Title: ARFGEF3 Brefeldin A-inhibited guanine nucleotide-exchange protein 3, Homo sapiens

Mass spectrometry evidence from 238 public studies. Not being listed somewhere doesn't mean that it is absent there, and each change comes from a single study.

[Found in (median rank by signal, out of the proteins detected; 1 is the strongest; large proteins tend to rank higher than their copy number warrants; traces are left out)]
* hair shaft  no. 72 of 440 (1 study)
* mammary xenograft tumor (Homo sapiens with Mus musculus)  no. 460 of 8100 (1 study)
* pancreatic neuroendocrine neoplasm  no. 460 of 7000 (1 study)
* prefrontal cortex  no. 960 of 8500 (1 study)
* TT cells  no. 980 of 8100 (1 study)
* iPSC-derived cortical neurons  no. 840 of 4600 (1 study)
* prostate tumor orthograft (Homo sapiens with Mus musculus)  no. 720 of 3000 (1 study)
* CA1 region of hippocampus  no. 1000 of 5300 (1 study)
* SK-BR-3 cells  no. 1100 of 5700 (2 studies, 230 to 1900)
* NCI-H929 cells  no. 1300 of 8500 (1 study)
* VCaP cells  no. 1200 of 6300 (2 studies, 750 to 1700)
* MDA-MB-231-LM2 cells  no. 1200 of 5600 (1 study)
* premotor cortex  no. 970 of 3700 (1 study)
* prostate cancer organoids  no. 1400 of 7100 (1 study)
* bronchial epithelial cells  no. 1000 of 3700 (1 study)
* MDA-MB-468 cells  no. 1500 of 8200 (2 studies, 510 to 2600)
* exocrine pancreas  no. 1400 of 6700 (1 study)
* entorhinal cortex  no. 1200 of 4800 (1 study)
* paraganglioma  no. 1100 of 3500 (1 study)
* pancreatic islets  no. 1400 of 5200 (2 studies, 660 to 2100)
* esophagus  no. 1100 of 3400 (1 study)
* MCF7 and T47D cells  no. 1700 of 7400 (1 study)
* Mast97 cells  no. 1900 of 8700 (1 study)
* sperm  no. 1700 of 6800 (2 studies, 900 to 2500)
* iPSC-derived retinal pigment epithelium  no. 1800 of 7600 (1 study)
* perirhinal cortex  no. 1500 of 4900 (1 study)
* dentate gyrus  no. 1600 of 4900 (1 study)
* temporal cortex  no. 1600 of 4800 (2 studies, 1300 to 1800)
* cerebral cortex  no. 1700 of 5500 (5 studies, 1400 to 3200)
* LS180 cells  no. 2400 of 11000 (1 study)
* substantia nigra  no. 1700 of 5000 (2 studies, 1400 to 1900)
* SNU-C5 cells (Homo sapiens with Escherichia coli)  no. 2200 of 9100 (1 study)
* ARPE-19 cells  no. 2200 of 8300 (1 study)
* pheochromocytoma cells  no. 1500 of 3600 (1 study)
* hippocampus  no. 1600 of 4200 (3 studies, 740 to 2000)
* COR-L24 cells  no. 2400 of 8500 (1 study)
* HFFF-TERT fibroblasts (Homo sapiens with Human betaherpesvirus 5)  no. 2300 of 7800 (1 study)
* LNCaP cells  no. 2000 of 6100 (6 studies, 500 to 3500)
* SNU-C5 cells  no. 2300 of 8000 (1 study)
* lung  no. 2500 of 8800 (3 studies, 2400 to 5700)
* induced neurons  no. 2300 of 7600 (3 studies, 2100 to 3800)
* T47D cells  no. 2100 of 6200 (2 studies, 1200 to 3000)
* intestinal epithelial cell monolayers  no. 2000 of 5500 (1 study)
* MCF7 cells  no. 2300 of 6400 (13 studies, middle half 1200 to 2800)
* NCI-H1568 cells  no. 2400 of 7200 (1 study)
* JJN-3 cells  no. 2600 of 8400 (1 study)
* pancreatic β-like cell spheroids  no. 1400 of 2400 (1 study)
* prostate cancer cells  no. 2900 of 9600 (1 study)
* temporal lobe  no. 1800 of 3800 (1 study)
* 22Rv1 cells  no. 2200 of 5600 (6 studies, 1400 to 2800)
* retinal pigment epithelium  no. 2600 of 7100 (1 study)
* cerebellum  no. 1900 of 3700 (5 studies, 1600 to 2400)
* brain  no. 2200 of 4900 (4 studies, 1700 to 2600)
* MCF10A cells  no. 2500 of 6500 (2 studies, 1600 to 3500)
* OVCAR-3 cells  no. 2800 of 7300 (1 study)
* NCI-H660 cells  no. 3100 of 9500 (1 study)
* MM.1S cells  no. 2700 of 7000 (3 studies, 1100 to 4400)
* hippocampal graft (Homo sapiens with Mus musculus)  no. 2900 of 7600 (1 study)
* breast tumor  no. 2700 of 6700 (1 study)
* enteroids  no. 2700 of 6300 (1 study)
* pancreas  no. 2700 of 6300 (2 studies, 1400 to 4000)
* glioblastoma cells  no. 2900 of 7200 (3 studies, 2400 to 5900)
* stem cell-derived islets  no. 2300 of 4700 (1 study)
* HCCLM3 cells  no. 2600 of 5800 (1 study)
* GSC456 glioblastoma stem cells  no. 2900 of 7000 (1 study)
* cortical organoids  no. 2600 of 5500 (2 studies, 2400 to 2900)
* colorectal tumor  no. 3200 of 8000 (2 studies, 2900 to 3500)
* 1321N1 cells  no. 3700 of 11000 (1 study)
* OE33 cells  no. 2400 of 4600 (2 studies, 2200 to 2700)
* motor cortex  no. 2000 of 3000 (1 study)
* PEO1 cells  no. 2900 of 6300 (1 study)
* anterior lens capsule  no. 2800 of 5500 (1 study)
* low-grade serous ovarian cancer cells  no. 2200 of 3400 (1 study)
* OV231 cells  no. 3300 of 7200 (1 study)
* HCT116 cells  no. 3600 of 8700 (2 studies, 3500 to 3700)
* iPSC-derived neurons  no. 3200 of 6900 (3 studies, 3100 to 3400)
* BT-474 cells  no. 3100 of 6100 (3 studies, 500 to 6200)
* brainstem  no. 2500 of 4000 (1 study)
* frontal cortex  no. 2800 of 5100 (2 studies, 1200 to 4500)
* RKO cells  no. 3400 of 7100 (4 studies, 2400 to 4100)
* cerebral organoids  no. 3100 of 6100 (3 studies, 2700 to 4500)
* bronchoalveolar lavage fluid  no. 2700 of 4600 (1 study)
* parietal cortex  no. 2500 of 3700 (1 study)
* KM12L4a cells  no. 3000 of 5600 (1 study)
* honeycomb cyst airway  no. 2400 of 3500 (1 study)
* cultured cancer cells  no. 3700 of 8300 (1 study)
* germinal vesicle oocytes  no. 3300 of 6000 (1 study)
* SU.86.86 cells  no. 3800 of 7900 (1 study)
* LS174T cells  no. 3300 of 6000 (1 study)
* jejunal enteroids  no. 3500 of 6700 (1 study)
* induced pluripotent stem cells  no. 3800 of 7900 (8 studies, middle half 3100 to 4600)
* H9 embryonic stem cells  no. 2900 of 4600 (1 study)
* colon organoids  no. 3200 of 5400 (2 studies, 1800 to 4600)
* MAST109 cells  no. 4100 of 8700 (1 study)
* hTERT RPE-1 cells  no. 3900 of 7800 (2 studies, 2500 to 5200)
* cultured breast cell line  no. 3700 of 6900 (1 study)
* SK-MEL-28 cells  no. 4600 of 11000 (1 study)
* choroid plexus organoids  no. 3500 of 6300 (1 study)
* HEK293 Flp-In cells  no. 4100 of 8400 (1 study)
* RCC4 cells  no. 3600 of 6300 (1 study)
* SNU-423 cells  no. 3700 of 6600 (1 study)
* iPSC-derived neural cells  no. 4100 of 8300 (1 study)
* Huh7 cells  no. 4500 of 9800 (3 studies, 3400 to 4600)
* U251 cells  no. 3800 of 6600 (2 studies, 3200 to 4300)
* patient-derived tumoroids  no. 3700 of 6600 (1 study)
* melanoma cells  no. 4000 of 7400 (1 study)
* cervical squamous cell carcinoma cells  no. 3700 of 6300 (1 study)
* KM12 cells  no. 3500 of 5500 (2 studies, 2700 to 4300)
* renal proximal tubular epithelial cells (Homo sapiens with BK polyomavirus)  no. 4100 of 7500 (1 study)
* synovial fibroblasts  no. 3700 of 6000 (1 study)
* KCNR cells  no. 4400 of 8700 (1 study)
* exocrine pancreas parenchyma  no. 3700 of 5900 (1 study)
* bone marrow mesenchymal stromal cells  no. 3700 of 5800 (1 study)
* transplanted colon organoids  no. 3300 of 4700 (1 study)
* LNCaP AI cells  no. 3900 of 6700 (1 study)
* OV81.2 cells  no. 4100 of 7200 (1 study)
* A431 cells  no. 4300 of 7900 (1 study)
* renal proximal tubular epithelial cells  no. 4200 of 7500 (1 study)
* HEK293 cells  no. 4500 of 8700 (5 studies, 2000 to 4900)
* dermal fibroblasts  no. 3700 of 5700 (1 study)
* BT-20 cells  no. 4400 of 8100 (1 study)
* MDA-MB-231 cells  no. 4200 of 7000 (7 studies, 1200 to 6300)
* Hep3B2.1-7 cells  no. 4000 of 6600 (1 study)
* A549-ACE2 cells (Homo sapiens with Severe acute respiratory syndrome coronavirus 2)  no. 3800 of 5700 (1 study)
* PSN1 cells  no. 4800 of 8900 (1 study)
* KM12SM cells  no. 4100 of 6700 (1 study)
* KYSE-270 cells  no. 4600 of 8300 (1 study)
* HT-29 cells  no. 4800 of 9100 (3 studies, 3900 to 6000)
* Hs 578T cells  no. 3800 of 5500 (1 study)
* iPSC-derived midbrain progenitor cells  no. 4200 of 6700 (1 study)
* LM2 cells  no. 4300 of 7100 (1 study)
* KM12C cells  no. 4300 of 6800 (1 study)
* A549-ACE2 cells (Homo sapiens with Severe acute respiratory syndrome-related coronavirus)  no. 3900 of 5700 (1 study)
* A549-ACE2 cells  no. 3900 of 5700 (1 study)
* PC-3 cells  no. 4600 of 7500 (5 studies, 2200 to 5100)
* A549 cells (Homo sapiens with Influenza A virus)  no. 5000 of 8800 (2 studies, 4900 to 5000)
* SW1463 cells  no. 4900 of 8600 (1 study)
* urothelial cells (Homo sapiens with BK polyomavirus)  no. 4600 of 7500 (1 study)
* 2-cell embryo  no. 4200 of 6100 (1 study)
* NCI-H2030 cells  no. 4200 of 6200 (1 study)
* H441 cells  no. 4800 of 7700 (2 studies, 4700 to 4900)
* BT-549 cells  no. 4600 of 7000 (3 studies, 2200 to 4800)
* GP2d cells  no. 4500 of 6700 (1 study)
* kidney tubular epithelial cells  no. 5300 of 9200 (1 study)
* organotypic epidermis  no. 4600 of 6700 (1 study)
* urothelial cells  no. 4900 of 7500 (1 study)
* embryonic stem cells  no. 5400 of 9300 (2 studies, 4900 to 6000)
* iPSC-derived dopaminergic neurons  no. 5300 of 8800 (1 study)
* HAP1 cells  no. 5100 of 8000 (4 studies, 4200 to 5800)
* MFM223 and MDA-MB-231 cells  no. 4800 of 6900 (1 study)
* HT-1080 cells  no. 5400 of 8900 (1 study)
* placenta barrier model  no. 5000 of 7200 (1 study)
* embryoid bodies  no. 5000 of 7200 (1 study)
* SK-MEL-147 cells  no. 5300 of 8000 (1 study)
* Flp-In 293 cells  no. 5200 of 7700 (1 study)
* Flp-In T-REx 293 cells  no. 5600 of 8300 (1 study)
* LPS141 cells  no. 5600 of 8200 (1 study)
* HaCaT cells  no. 5800 of 8400 (1 study)
* foreskin fibroblasts  no. 6000 of 9000 (1 study)
* T-REx-293 cells  no. 6200 of 8900 (1 study)
* iPSC-derived cardiomyocytes  no. 7000 of 11000 (1 study)
* Merkel cell carcinoma xenograft tumor (Homo sapiens with Mus musculus)  no. 6900 of 11000 (1 study)

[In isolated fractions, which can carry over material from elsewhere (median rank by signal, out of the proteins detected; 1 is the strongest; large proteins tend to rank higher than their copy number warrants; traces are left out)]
* brain white matter, myelin  no. 480 of 4600 (1 study)
* cerebral cortex, synaptoneurosomes  no. 700 of 5400 (1 study)
* angular gyrus, sarkosyl-insoluble fraction  no. 960 of 7500 (1 study)
* angular gyrus, Sarkosyl-soluble fraction  no. 1100 of 4000 (1 study)
* spinal cord, synaptoneurosomes  no. 1400 of 5500 (1 study)

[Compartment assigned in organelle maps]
* cytosol  NCI-H1568 cells, NCI-H2009 cells, HEK293 cells

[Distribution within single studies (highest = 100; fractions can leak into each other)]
* prostate cancer cell lines 100, breast cancer cell lines 54, stomach cancer cell lines 50, thyroid cancer cells 48, down to autonomic ganglia cancer cell lines 14
* SK-BR-3 cells 100, MCF7 cells 89, LCC2 cells 88, HCC1954 cells 59, down to HCC1569 cells 31
* HCC1419 cells 100, MCF7 cells 48, T47D cells 32, BT-20 cells 24, down to MDA-MB-157 cells 18
* MDA-MB-453 cells 100, SUM185PE cells 50, MDA-MB-468 cells 35, HCC1599 cells 31, down to HCC1937 cells 21
* induced pluripotent stem cells 100, embryoid bodies 36, foreskin fibroblasts 18
* RKO cells 100, induced pluripotent stem cells 89, HT-29 cells 50
* TT cells 100, COR-L24 cells 33, SU.86.86 cells 13, KYSE-270 cells 8
* MCF7 cells 100, A431 cells 55, NCI-H2030 cells 38, SK-MEL-147 cells 29, down to BLM cells 9
* LNCaP cells 100, MCF7 cells 49, RKO cells 18, U2OS cells 4, down to K562 cells 1

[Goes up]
* 22Rv1 prostate cancer cells vs benign RWPE-1 cells, both in MEM — human 22Rv1 prostate cancer cells vs human RWPE-1 benign prostate epithelial cells — 7.6× (n=3)
* BT-549 triple-negative breast cancer cells vs non-tumorigenic MCF-10A cells — human BT-549 breast cancer cells vs human MCF-10A breast epithelial cells — 10× (n=9)
* 3D culture vs 2D culture — human C3A hepatocellular carcinoma cells — 2.5× (n=3)
* cortical organoids (IDMA medium) vs undifferentiated iPSCs — 10-week cortical organoids differentiated from human induced pluripotent stem cells vs human induced pluripotent stem cells (UCLiOO017-A-1 line) — 3.3× (n=3)
* cortical organoids (BrainPhys medium) vs undifferentiated iPSCs — 10-week cortical organoids differentiated from human induced pluripotent stem cells vs human induced pluripotent stem cells (UCLiOO017-A-1 line) — 3.1× (n=3)
* gefitinib-resistant HCC827/GR vs parental HCC827 — human HCC827 lung adenocarcinoma cells — 1.8× (n=3)
* auxin-induced UPF1 depletion (24 h) vs DMSO — human HCT116 cells with auxin-inducible degron-tagged UPF1 — 1.6× (n=4)
* chronic heat stress 39 °C for 4 days vs 37 °C, Hsp90α knockout — human HEK293T cells — 1.6× (n=3)
* PHD2 and GSTP1 double knockout vs control — human HT29 colorectal cancer cells — 1.7× (n=3)
* MERS-CoV infection (24 h) vs mock — human Huh7 hepatoma cells — 1.7× (n=3)
* Ngn2-induced neurons (18 days) vs hiPSCs — human hiPSC-derived Ngn2-induced neurons vs human hiPSCs — 7.8× (n=2)
* 9 days of differentiation vs undifferentiated iPSCs — human iPSC-derived NGN2-induced glial-free excitatory neurons (igNeurons) differentiated from iPSCs — 2.5× (n=3)
* day 15 vs day 9 of differentiation — human iPSC-derived NGN2-induced glial-free excitatory neurons (igNeurons) differentiated from iPSCs — 1.7× (n=3)
* day 40 neurons vs undifferentiated iPSCs — human iPSC-derived NGN2-induced glial-free excitatory neurons (igNeurons) differentiated from iPSCs — 5.1× (n=3)
* day 7 of neuronal induction vs undifferentiated iPSCs — human iPSC-derived cells carrying doxycycline-inducible NGN2, cultured feeder-free — 2.7× (n=3)
* day 14 of neuronal induction vs undifferentiated iPSCs — human iPSC-derived cells carrying doxycycline-inducible NGN2, cultured feeder-free — 3.7× (n=3)
* iPSC 201B7 vs parental dermal fibroblasts — human induced pluripotent stem cells 201B7 vs human dermal fibroblasts HDF1388 in culture — quantified only in iPSC (n=3)
* erdafitinib-resistant vs parental — human JMSU1 bladder cancer cells — 2.1× (n=3)
* LNCaP prostate cancer cells vs benign RWPE-1 cells, both in MEM — human LNCaP prostate cancer cells vs human RWPE-1 benign prostate epithelial cells — 4.7× (n=3)
* day 15 of differentiation vs day 0, wild type — human LUHMES cells differentiated towards neurons in culture — quantified only in WT day 15 (n=3)
* long-term estrogen-deprived (LTED) vs parental, both serum-starved and unstimulated — human MCF7 breast cancer cells — 6× (n=3)
* tamoxifen-resistant (TAMR) vs parental, both serum-starved and unstimulated — human MCF7 breast cancer cells — 2.4× (n=3)
* long-term estrogen-deprived (LTED) cells in their own estrogen-free medium vs parental cells in normal medium — human MCF7 breast cancer cells — 5.2× (n=3)
* tamoxifen-resistant (TAMR) cells with 4-hydroxytamoxifen vs parental cells in normal medium — human MCF7 breast cancer cells — 3.2× (n=3)
* long-term estrogen deprivation vs parental regular medium — human MCF7 breast cancer cells — 7.9× (n=3)
* day 59 duct-like organoids vs day 13 pancreatic progenitors — pancreatic cells differentiated in vitro from human embryonic stem cell line HUES8 — 2× (n=3)
* PC3 prostate cancer cells vs benign RWPE-1 cells, both in MEM — human PC3 prostate cancer cells vs human RWPE-1 benign prostate epithelial cells — 2.8× (n=3)
* hypoxia vs normoxia, both at pH 7.4 — human SW1222 colorectal cancer cells — 1.8× (n=3)
* hypoxia vs normoxia, both at pH 6.4 — human SW1222 colorectal cancer cells — 1.7× (n=3)
* CPSF6 knockdown vs non-silencing control, both at 37 °C — human U-2 OS osteosarcoma cells — quantified only in CPSF6 KD 37 °C (n=4)

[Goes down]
* PeS-9 (4 µM, 48 h) vs DMSO vehicle — human 22Rv1 prostate cancer cells — 1.5× (n=3)
* c9+FTLD-TDP vs healthy control — brain tissue from human donors — 2.5× (n=10)
* alpha variant SARS-CoV-2 (7 days) vs not infected — human Calu-3 lung adenocarcinoma cells — 1.3× (n=3)
* development group (neonates and infants) vs children and adults — brain microvessels isolated from post-mortem human cortex — 3.5× (n=10)
* embryoid bodies vs iPSCs — embryoid bodies differentiated from human hi12 iPSCs vs human hi12 induced pluripotent stem cells — 2.8× (n=3)
* embryoid body differentiation vs undifferentiated stem cells — embryoid bodies differentiated from human H9 embryonic stem cells vs human H9 embryonic stem cells — 1.4× (n=3)
* embryoid body differentiation vs undifferentiated stem cells — embryoid bodies differentiated from human HS980 embryonic stem cells vs human HS980 embryonic stem cells — 1.4× (n=3)
* STIL vs FOXJ1-negative epithelium — laser-microdissected epithelial cells from human fallopian tube lesions and high-grade serous carcinoma — 1.5× (n=8)
* TGFB1 (10 ng/mL, 48 h) vs untreated — human HCCLM3 hepatocellular carcinoma cells — 2.2× (n=3)
* hypoxia (1% O2, 1 week) vs normoxia (21% O2) — human HEK293 wild-type cells — 1.5× (n=3)
* JMJD5 knockout vs wild type — human HepG2 cells — 1.7× (n=3)
* induced hepatocytes vs iPSCs, both control — induced hepatocytes differentiated from human iPSCs in culture vs human induced pluripotent stem cells — 2.8× (n=5)
* day 1 vs day 0 of neuronal differentiation — H9 human embryonic stem cells differentiating into induced neurons by NGN2 induction — 1.4× (n=2)
* day 2 vs day 0 of neuronal differentiation — H9 human embryonic stem cells differentiating into induced neurons by NGN2 induction — 2.8× (n=2)
* day 4 vs day 0 of neuronal differentiation — H9 human embryonic stem cells differentiating into induced neurons by NGN2 induction — 7.4× (n=2)
* day 6 vs day 0 of neuronal differentiation — H9 human embryonic stem cells differentiating into induced neurons by NGN2 induction — 8.2× (n=2); this study has 3 more such comparisons
* day 17 of differentiation vs day 0 — human induced pluripotent stem cells differentiated into keratinocytes in culture — 4.6× (n=5)
* passage 0 vs day 17 of differentiation — human induced pluripotent stem cells differentiated into keratinocytes in culture — quantified only in Day 17 (n=5)
* day 3 of neuronal differentiation vs undifferentiated iPSCs — human KOLF2.1J iPSCs differentiated into neurons in culture — 7× (n=5)
* day 7 of neuronal differentiation vs undifferentiated iPSCs — human KOLF2.1J iPSCs differentiated into neurons in culture — 1.6× (n=5)
* day 4 of differentiation vs day 0 iPSCs — human Ff-I01 iPSCs differentiated into hepatocyte-like cells in 2D culture — 2.3× (n=2)
* day 7 of differentiation vs day 0 iPSCs — human Ff-I01 iPSCs differentiated into hepatocyte-like cells in 2D culture — 2.5× (n=3)
* day 9 of differentiation vs day 0 iPSCs — human Ff-I01 iPSCs differentiated into hepatocyte-like cells in 2D culture — 2.5× (n=3)
* day 11 of differentiation vs day 0 iPSCs — human Ff-I01 iPSCs differentiated into hepatocyte-like cells in 2D culture — 3.7× (n=3); this study has 3 more such comparisons
* apical-out suspension culture vs Matrigel culture, both in differentiation medium for 6 days — human jejunal enteroids derived from adult stem cells — 2× (n=4)
* ATP6V1E1 knockdown vs non-targeting control — lysosomes isolated by Lyso-IP from human K562 CRISPRi cells (total lysosomal extract) — 3.4× (n=3)
* squamous cell carcinoma vs adenocarcinoma — early-stage non-small cell lung cancer tumours — 1.4× (n=32)
* E14 (1 µM, 18 h) vs DMSO — human MM.1S multiple myeloma cells — 1.6× (n=4)
* 12 h after enzymatic dissociation vs undissociated monolayer — human induced pluripotent stem cell-derived retinal pigment epithelium monolayers — 1.7× (n=3)
* 4 days vs 0 min of differentiation — human pluripotent stem cells differentiating into cerebral organoids — 3.1× (n=4)
* 8 days vs 0 min of differentiation — human pluripotent stem cells differentiating into cerebral organoids — 3.2× (n=4)
* EL133 vs DMSO — human U2OS cells — 1.8× (n=4)
* EL133 vs Bardoxolone — human U2OS cells — 2× (n=4)

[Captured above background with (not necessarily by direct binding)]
* PIH1D1 BioID vs EGFP BioID, with FBS — streptavidin pull-downs of BioID-labelled proteins from human Flp-In T-REx 293 cells — quantified only in PIH1D1 FBS (n=3)
* PIH1D1 BioID vs EGFP BioID, starvation — streptavidin pull-downs of BioID-labelled proteins from human Flp-In T-REx 293 cells — quantified only in PIH1D1 starved (n=3)
* RPAP3 BioID vs EGFP BioID, with FBS — streptavidin pull-downs of BioID-labelled proteins from human Flp-In T-REx 293 cells — quantified only in RPAP3 FBS (n=3)
* RPAP3 BioID vs EGFP BioID, starvation — streptavidin pull-downs of BioID-labelled proteins from human Flp-In T-REx 293 cells — quantified only in RPAP3 starved (n=3)
* FLAG-ACAD11 pull-down vs empty vector control pull-down — anti-FLAG pull-downs from human HEK293 cells — 46× (n=5)
* TurboID-TMEM192 vs cytosolic TurboID-NES, both after starvation and replenishment — streptavidin pull-downs of biotinylated proteins from human Flp-In T-REx 293 cells expressing TurboID fusions — 55× (n=3)
* PSMA4-BirA* pull-down vs BirA* alone — streptavidin pull-downs from human HEK293T (Flp-In T-REx 293) cells with tetracycline-induced expression of the biotin ligase BirA*, grown with biotin — 4× (n=4)
* PSMC2-BirA* pull-down vs BirA* alone — streptavidin pull-downs from human HEK293T (Flp-In T-REx 293) cells with tetracycline-induced expression of the biotin ligase BirA*, grown with biotin — 4× (n=4)
* endosome APEX2 (2xFYVE) vs cytosolic APEX2 (NES) — streptavidin pull-downs of APEX2-biotinylated proteins from human HEK293T cells — 10× (n=3)
* lysosomal APEX2 (LAMP1) vs cytosolic APEX2 (NES) — streptavidin pull-downs of APEX2-biotinylated proteins from human HEK293T cells — 21× (n=3)
* late endosome/lysosome APEX2 (LAMTOR1) vs cytosolic APEX2 (NES) — streptavidin pull-downs of APEX2-biotinylated proteins from human HEK293T cells — 10× (n=3)
* E273T envelope pull-down vs control pull-down — anti-FLAG pull-downs from human Huh7 cells expressing FLAG-tagged dengue virus envelope protein — quantified only in Huh7 E273T (n=3)
* Flag-UBL3 pull-down vs Flag empty vector — anti-FLAG pull-downs from human MDA-MB-231 cells — quantified only in Flag-UBL3 (n=3)
* MFN2 pull-down vs IgG control pull-down, in wild-type cells — anti-MFN2 immunoprecipitations from human MShef11 embryonic stem cells vs anti-IgG control immunoprecipitations from human MShef11 embryonic stem cells — 2.9× (n=3)

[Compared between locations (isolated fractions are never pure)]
* late vs early endosomes, infected without amphotericin B — Homo sapiens A549 cells — 3× higher (n=3)
* density fraction 4 (endo-lysosomal-enriched EVs) vs fraction 1 (plasma membrane-enriched EVs) — extracellular vesicles isolated by density gradient from postmortem brain tissue of individuals with Alzheimer's disease — 3× higher (n=8)
* isolated cerebral vessels vs bulk cortical tissue — cortical brain tissue of healthy adult humans — 3.9× lower (n=4)
* fibroblasts vs iPSCs — Homo sapiens — 5.4× lower (n=3)
* foreskin fibroblasts vs HS980 embryonic stem cells — Homo sapiens — 1.5× lower (n=3)
* HT-29 cells vs iPSCs — Homo sapiens — 1.8× lower (n=3)
* islets vs exocrine tissue, non-pregnant — Homo sapiens — 2.4× higher (n=6)

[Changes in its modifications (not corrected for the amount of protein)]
* S1061 phosphorylation (Q5TH69): Humanin (200 nM, 12 h) vs untreated — patient-derived glioblastoma stem-like cells grown in culture — 1.8× higher (n=3)
* S1066 phosphorylation (Q5TH69): 10% serum (10 min) vs untreated — human HaCaT cells — 9.1× lower (n=4)
* S1066 phosphorylation (Q5TH69): long-term estrogen-deprived (LTED) cells in their own estrogen-free medium vs parental cells in normal medium — human MCF7 breast cancer cells — 10× higher (n=3)
* S1741 phosphorylation (Q5TH69): MRTX1257 (72 h) vs DMSO — human NCI-H358 lung cancer cells — 1.8× lower (n=4)
* S1741 phosphorylation (Q5TH69): 4 days vs 0 min of differentiation — human pluripotent stem cells differentiating into cerebral organoids — 1.7× lower (n=4)
* S1741 phosphorylation (Q5TH69): 8 days vs 0 min of differentiation — human pluripotent stem cells differentiating into cerebral organoids — 1.9× lower (n=4)
* S1888 phosphorylation (Q5TH69): 10% serum (10 min) vs untreated — human BT-474 cells — 7.6× higher (n=4)
* S1991 phosphorylation (Q5TH69): 10% serum (10 min) vs untreated — human HaCaT cells — 3.6× lower (n=4)
* S1991 phosphorylation (Q5TH69): DYRK1A(WT)-SFB overexpression vs parental — human RPE-1 retinal pigment epithelial cells — 1.4× lower (n=4)
* S1991 phosphorylation (Q5TH69): kinase-dead DYRK1A(K188R)-SFB vs wild-type DYRK1A-SFB overexpression — human RPE-1 retinal pigment epithelial cells — 1.3× higher (n=4)
* S1991 phosphorylation (Q5TH69): 4 days vs 0 min of differentiation — human pluripotent stem cells differentiating into cerebral organoids — 4.3× lower (n=4)
* S1991 phosphorylation (Q5TH69): 8 days vs 0 min of differentiation — human pluripotent stem cells differentiating into cerebral organoids — 4× lower (n=4)
* S2061 phosphorylation (Q5TH69): 10% serum (10 min) vs untreated — human DLD-1 cells — 5.5× lower (n=4)
* S2061 phosphorylation (Q5TH69): 10% serum (10 min) vs untreated — human HaCaT cells — 10× lower (n=4)
* S2061 phosphorylation (Q5TH69): long-term estrogen-deprived (LTED) vs parental, both serum-starved and unstimulated — human MCF7 breast cancer cells — 3.2× higher (n=3)
* S2061 phosphorylation (Q5TH69): LB-100 (4 µM, 12 h) vs untreated — human SW-480 colorectal adenocarcinoma cells — 1.6× higher (n=4)
* S2061 phosphorylation (Q5TH69): 10 µM L41 (72 h) vs untreated — human U251 glioblastoma cells — 1.7× higher (n=4)
* S2079 phosphorylation (Q5TH69): glucagon vs vehicle — human hepatocellular carcinoma cells, phosphopeptide-enriched — quantified only in glucagon (n=4)
* S2079 phosphorylation (Q5TH69): DYRK1B-SFB overexpression (doxycycline, 36 h) vs DYRK1B control line — human RPE1 epithelial cells — 1.4× higher (n=2)
* S2079 phosphorylation (Q5TH69): DYRK1A(WT)-SFB overexpression vs parental — human RPE-1 retinal pigment epithelial cells — 1.8× lower (n=4)
* S2081 phosphorylation (Q5TH69): pancreatic tumor vs non-tumor tissue — human pancreatic tissue — 4× lower (n=15)
* S2081 phosphorylation (Q5TH69): hypoxia and glucose deprivation vs normoxia and glucose-replete — human T24 bladder cancer cells — 3× higher (n=3)
* S2097 phosphorylation (Q5TH69): 10% serum (10 min) vs untreated — human DLD-1 cells — 21× higher (n=4)
* S2097 phosphorylation (Q5TH69): 10% serum (10 min) vs untreated — human HaCaT cells — 3× higher (n=4)
* S471 phosphorylation (Q5TH69): long-term estrogen-deprived (LTED) vs parental, both serum-starved and unstimulated — human MCF7 breast cancer cells — 18× higher (n=3)
* S632 phosphorylation (Q5TH69): kinase-dead DYRK1A(K188R)-SFB vs wild-type DYRK1A-SFB overexpression — human RPE-1 retinal pigment epithelial cells — 1.4× higher (n=4)